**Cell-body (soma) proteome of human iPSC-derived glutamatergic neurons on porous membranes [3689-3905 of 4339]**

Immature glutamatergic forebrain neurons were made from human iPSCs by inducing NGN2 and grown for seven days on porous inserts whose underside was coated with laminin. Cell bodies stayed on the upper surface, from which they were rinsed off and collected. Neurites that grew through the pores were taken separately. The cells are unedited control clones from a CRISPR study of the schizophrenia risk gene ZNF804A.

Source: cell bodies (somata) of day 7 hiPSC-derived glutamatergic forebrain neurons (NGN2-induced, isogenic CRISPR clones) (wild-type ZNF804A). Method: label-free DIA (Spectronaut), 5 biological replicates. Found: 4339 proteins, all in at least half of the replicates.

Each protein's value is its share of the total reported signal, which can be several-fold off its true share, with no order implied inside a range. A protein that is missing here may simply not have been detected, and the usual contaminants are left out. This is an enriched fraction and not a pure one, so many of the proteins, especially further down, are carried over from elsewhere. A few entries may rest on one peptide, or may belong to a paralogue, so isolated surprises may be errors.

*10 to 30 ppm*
- ACAP3 [Q96P50]
- ACOT8 [O14734]: annotated in: peroxisome
- ACSF2 [Q96CM8]: annotated in: mitochondrion
- ACY1 [Q03154]: annotated in: cytoplasm
- AKAP13 [Q12802]: annotated in: cytoplasm and cytosol
- ALG11 [Q2TAA5]: annotated in: endoplasmic reticulum
- ALG2 [Q9H553]: annotated in: endoplasmic reticulum
- ANK1 [P16157]: annotated in: cytoplasm and cytoskeleton
- ANKIB1 [Q9P2G1]
- APBA1 [Q02410]: annotated in: cytoplasm and perinuclear region
- APOOL [Q6UXV4]: annotated in: mitochondrion
- APTX [Q7Z2E3]: annotated in: nucleus and nucleoplasm
- ARL6IP4 [Q66PJ3]: annotated in: nucleus and nucleolus
- ARMCX2 [Q7L311]: annotated in: mitochondrion
- ATP6V0C [P27449]: annotated in: cytoplasmic vesicle and clathrin-coated vesicle membrane
- ATPAF1 [Q5TC12]: annotated in: mitochondrion
- ATRN [O75882]: annotated in: cell membrane and secreted
- AVEN [Q9NQS1]: annotated in: endomembrane system
- BAG5 [Q9UL15]
- BRD2 [P25440]: annotated in: nucleus and chromosome
- BRD8 [Q9H0E9]: annotated in: nucleus
- BTAF1 [O14981]: annotated in: nucleus
- CAAP1 [Q9H8G2]
- CALB1 [P05937]
- CAMK1D [Q8IU85]: annotated in: cytoplasm and nucleus
- CAMSAP3 [Q9P1Y5]: annotated in: cytoplasm and cytoskeleton
- CBLB [Q13191]: annotated in: cytoplasm
- CDH6 [P55285]: annotated in: cell membrane
- CELSR3 [Q9NYQ7]: annotated in: cell membrane
- CEP97 [Q8IW35]: annotated in: cytoplasm and cytoskeleton
- CERS6 [Q6ZMG9]: annotated in: endoplasmic reticulum
- CFL2 [Q9Y281]: annotated in: nucleus and cytoplasm
- CHMP1A [Q9HD42]: annotated in: cytoplasm and endosome membrane
- CHMP5 [Q9NZZ3]: annotated in: cytoplasm and cytosol
- CHMP7 [Q8WUX9]: annotated in: cytoplasm and nucleus
- CLYBL [Q8N0X4]: annotated in: mitochondrion
- COPS7A [Q9UBW8]: annotated in: cytoplasm and nucleus
- COQ3 [Q9NZJ6]: annotated in: mitochondrion
- CPS1 [P31327]: annotated in: mitochondrion and nucleus
- CSRP2 [Q16527]: annotated in: nucleus
- CWC27 [Q6UX04]: annotated in: nucleus
- CYP20A1 [Q6UW02]: annotated in: membrane
- CYP2S1 [Q96SQ9]: annotated in: endoplasmic reticulum and microsome membrane
- DCLK2 [Q8N568]: annotated in: cytoplasm and cytoskeleton
- DCPS [Q96C86]: annotated in: cytoplasm and nucleus
- DCTPP1 [Q9H773]: annotated in: mitochondrion and nucleus
- DDX50 [Q9BQ39]: annotated in: nucleus and nucleolus
- DHODH [Q02127]: annotated in: mitochondrion
- DHX8 [Q14562]: annotated in: nucleus
- DNAJB2 [P25686]: annotated in: cytoplasm and nucleus
- DNTTIP2 [Q5QJE6]: annotated in: nucleus and nucleolus
- DOCK6 [Q96HP0]: annotated in: cytoplasm and perinuclear region
- EDEM3 [Q9BZQ6]: annotated in: endoplasmic reticulum
- EEFSEC [P57772]: annotated in: cytoplasm and nucleus
- EFL1 [Q7Z2Z2]
- EIF2AK2 [P19525]: annotated in: cytoplasm and nucleus
- EIF2B2 [P49770]: annotated in: cytoplasm and cytosol
- EPN2 [O95208]: annotated in: cytoplasm and cytoplasmic vesicle
- FAM171A1 [Q5VUB5]: annotated in: cell membrane
- FBXO7 [Q9Y3I1]: annotated in: cytoplasm and nucleus
- FBXW11 [Q9UKB1]: annotated in: cytoplasm and nucleus
- FKBP15 [Q5T1M5]: annotated in: cytoplasm and cell projection
- FKBP7 [Q9Y680]: annotated in: endoplasmic reticulum
- FMC1 [Q96HJ9]: annotated in: mitochondrion
- FNIP2 [Q9P278]: annotated in: lysosome and cytoplasm
- FUT11 [Q495W5]: annotated in: endoplasmic reticulum
- GABPA [Q06546]: annotated in: nucleus
- GCLM [P48507]
- GDE1 [Q9NZC3]: annotated in: cell membrane and cytoplasmic vesicle membrane
- GFM2 [Q969S9]: annotated in: mitochondrion
- GGT7 [Q9UJ14]: annotated in: membrane
- GIPC1 [O14908]: annotated in: cytoplasm and membrane
- GIT2 [Q14161]
- GREB1L [Q9C091]: annotated in: membrane
- GTF2E1 [P29083]: annotated in: nucleus
- HERC4 [Q5GLZ8]: annotated in: cytoplasm and cytosol
- HSD17B7 [P56937]: annotated in: endoplasmic reticulum
- ITGA7 [G3V2C6]
- JAGN1 [Q8N5M9]: annotated in: endoplasmic reticulum
- KIAA0513 [O60268]: annotated in: cytoplasm
- KIF1B [Q4R9M9]
- KIF3A [Q9Y496]: annotated in: cytoplasm and cytoskeleton
- KIFAP3 [Q92845]
- KIRREL2 [Q6UWL6]: annotated in: cell membrane
- KSR1 [Q8IVT5]: annotated in: cytoplasm and membrane
- LLGL1 [Q15334]: annotated in: early endosome membrane and Golgi
- LONP2 [Q86WA8]: annotated in: peroxisome
- LRFN1 [Q9P244]: annotated in: membrane and synapse
- LRRC8A [Q8IWT6]: annotated in: cell membrane and lysosome
- LSG1 [Q9H089]: annotated in: cytoplasm and endoplasmic reticulum
- LTN1 [O94822]: annotated in: cytoplasm and cytosol
- LZTS1 [Q9Y250]: annotated in: cytoplasm and cell membrane
- MADD [Q8WXG6]: annotated in: cell membrane and cytoplasm
- MAIP1 [Q8WWC4]: annotated in: mitochondrion
- MALT1 [Q9UDY8]: annotated in: cytoplasm and perinuclear region
- MARCHF5 [Q9NX47]: annotated in: mitochondrion and endoplasmic reticulum
- MED16 [Q9Y2X0]: annotated in: nucleus
- MED30 [Q96HR3]: annotated in: nucleus
- MED4 [Q9NPJ6]: annotated in: nucleus
- MFN1 [Q8IWA4]: annotated in: mitochondrion and cytoplasm
- MRPL12 [P52815]: annotated in: mitochondrion
- MRPL2 [Q5T653]: annotated in: mitochondrion
- MRPL58 [Q14197]: annotated in: mitochondrion
- MRPS5 [P82675]: annotated in: mitochondrion
- MT-ND1 [P03886]: annotated in: mitochondrion
- NAA40 [Q86UY6]: annotated in: cytoplasm and nucleus
- NADSYN1 [Q6IA69]
- NAV2 [Q8IVL1]: annotated in: nucleus
- NBAS [A2RRP1]: annotated in: cytoplasm and endoplasmic reticulum
- NECTIN1 [Q15223]: annotated in: cell membrane and cell junction
- NEK7 [Q8TDX7]: annotated in: nucleus and cytoplasm
- NGDN [Q8NEJ9]: annotated in: nucleus and nucleolus
- NLGN4X [Q8N0W4]: annotated in: cell membrane and postsynaptic density membrane
- NOL6 [Q9H6R4]: annotated in: nucleus and nucleolus
- NPR2 [P20594]: annotated in: cell membrane
- NUDT4B/NUDT4 [A0A024RBG1]: annotated in: cytoplasm
- NVL [O15381]: annotated in: nucleus and nucleoplasm
- ODR4 [Q5SWX8]: annotated in: membrane
- ORC3 [Q9UBD5]: annotated in: nucleus and chromosome
- OTULIN [Q96BN8]: annotated in: cytoplasm
- PACS2 [Q86VP3]: annotated in: endoplasmic reticulum and mitochondrion
- PAK4 [O96013]: annotated in: cytoplasm
- PARS2 [Q7L3T8]: annotated in: mitochondrion
- PATL1 [Q86TB9]: annotated in: cytoplasm and p-body
- PCDH1 [Q08174]: annotated in: cell junction and cell membrane
- PCDHB2 [Q9Y5E7]: annotated in: cell membrane
- PDCD4 [Q53EL6]: annotated in: nucleus and cytoplasm
- PDCD5 [O14737]
- PEX16 [Q9Y5Y5]: annotated in: peroxisome
- PGBD5 [Q8N414]: annotated in: nucleus
- PICK1 [Q9NRD5]: annotated in: cytoplasm and perinuclear region
- PJA2 [O43164]: annotated in: cytoplasm and cell membrane
- PKN1 [Q16512]: annotated in: cytoplasm and nucleus
- PLS3/PLS1 [P13797]: annotated in: cytoplasm
- PLXNA4 [Q9HCM2]: annotated in: cell membrane
- PMEL [P40967]: annotated in: endoplasmic reticulum and Golgi
- PPFIA1 [Q13136]: annotated in: cytoplasm and cell cortex
- PPP1R14B [Q96C90]: annotated in: cytoplasm
- PPT2 [A0A0G2JH76]
- PRKCE [Q02156]: annotated in: cytoplasm and cytoskeleton
- PRKG2 [Q13237]: annotated in: apical cell membrane
- PRR12 [Q9ULL5]: annotated in: nucleus and postsynaptic density
- PTPN12 [Q05209]: annotated in: cytoplasm and cell junction
- PTPN9 [P43378]: annotated in: cytoplasm
- PURB [Q96QR8]: annotated in: nucleus
- PYCR3 [Q53H96]: annotated in: cytoplasm
- RAB21 [Q9UL25]: annotated in: endoplasmic reticulum and Golgi
- RAB8A [P61006]: annotated in: cell membrane and Golgi
- RAF1 [P04049]: annotated in: cytoplasm and cell membrane
- RAVER1 [A0A087WZ13]
- RBM33 [Q96EV2]: annotated in: nucleus and cytoplasm
- RNF113A [O15541]: annotated in: nucleus
- RNF181 [Q9P0P0]
- RNGTT [O60942]: annotated in: nucleus
- RPL19 [P84098]: annotated in: cytoplasm
- RPS4Y1 [P22090]
- RRM2B [Q7LG56]: annotated in: cytoplasm and nucleus
- RSRC1 [Q96IZ7]: annotated in: nucleus and cytoplasm
- RSRC2 [Q7L4I2]
- RWDD4 [Q6NW29]
- SACS [Q9NZJ4]: annotated in: cytoplasm
- SAP130 [Q9H0E3]: annotated in: nucleus
- SCRN3 [Q0VDG4]
- SEL1L [Q9UBV2]: annotated in: endoplasmic reticulum
- SELENOS [Q9BQE4]: annotated in: endoplasmic reticulum and cytoplasm
- SERPINB1 [P30740]: annotated in: secreted and cytoplasm
- SH3GL2 [Q99962]: annotated in: cytoplasm and membrane
- SLC1A2 [A0A163QEF0]
- SLC25A46 [Q96AG3]: annotated in: mitochondrion
- SLC39A11 [Q8N1S5]: annotated in: cell membrane and nucleus
- SNX11 [Q9Y5W9]: annotated in: cell membrane and endosome
- ST7 [Q9NRC1]: annotated in: membrane
- STAMBP [O95630]: annotated in: nucleus and membrane
- STBD1 [O95210]: annotated in: preautophagosomal structure membrane and endoplasmic reticulum
- STK4 [Q13043]: annotated in: cytoplasm and nucleus
- STX1A [Q16623]: annotated in: cytoplasmic vesicle and secretory vesicle
- STX2 [P32856]: annotated in: membrane
- SUPV3L1 [Q8IYB8]: annotated in: nucleus and mitochondrion
- SYT7 [O43581]: annotated in: cell membrane and presynaptic cell membrane
- TAF7 [Q15545]: annotated in: nucleus
- TANK [Q92844]: annotated in: cytoplasm
- TBC1D5 [Q92609]: annotated in: endosome membrane and cytoplasmic vesicle
- TBC1D9B [Q66K14]: annotated in: membrane
- TBCEL [Q5QJ74]: annotated in: cytoplasm and cytoskeleton
- TBPL1 [P62380]: annotated in: cytoplasm and nucleus
- TCEAL5 [Q5H9L2]: annotated in: nucleus
- TCP11L1 [Q9NUJ3]
- TERF2 [Q15554]: annotated in: nucleus and chromosome
- THOC5 [Q13769]: annotated in: nucleus and cytoplasm
- TMEM200A [Q86VY9]: annotated in: membrane
- TPRG1L [Q5T0D9]: annotated in: cytoplasmic vesicle and secretory vesicle
- TRAK1 [Q9UPV9]: annotated in: cytoplasm and nucleus
- TRIP11 [Q15643]: annotated in: Golgi and cytoplasm
- TRPV2 [Q9Y5S1]: annotated in: cell membrane and cytoplasm
- TSC22D4 [Q9Y3Q8]: annotated in: nucleus and cytoplasm
- TUBGCP3 [Q96CW5]: annotated in: cytoplasm and cytoskeleton
- UBE3C [Q15386]
- UBR1 [Q8IWV7]: annotated in: cytoplasm and cytosol
- UBXN6 [Q9BZV1]: annotated in: cytoplasm and cytosol
- UCKL1 [Q9NWZ5]: annotated in: cytoplasm and nucleus
- UTP14A [Q9BVJ6]: annotated in: nucleus and nucleolus
- UTP15 [Q8TED0]: annotated in: nucleus and nucleolus
- VAMP4 [O75379]: annotated in: Golgi
- VASP [P50552]: annotated in: cytoplasm and cytoskeleton
- VPS28 [Q9UK41]: annotated in: cell membrane and late endosome membrane
- VPS35L [Q7Z3J2]: annotated in: membrane and endosome
- VPS8 [Q8N3P4]: annotated in: early endosome
- WAPL [Q7Z5K2]: annotated in: nucleus and chromosome
- WNK3 [Q9BYP7]: annotated in: cytoplasm
- XPO6 [Q96QU8]: annotated in: nucleus and cytoplasm
- XPR1 [Q9UBH6]: annotated in: cell membrane
- YTHDF1 [Q9BYJ9]: annotated in: cytoplasm and p-body
- ZC3H4 [Q9UPT8]: annotated in: chromosome
- ZDHHC13 [Q8IUH4]: annotated in: Golgi and cytoplasmic vesicle membrane
- ZFAND6 [Q6FIF0]: annotated in: cytoplasm
- ZSCAN18 [Q8TBC5]: annotated in: nucleus
- ZW10 [O43264]: annotated in: cytoplasm and endoplasmic reticulum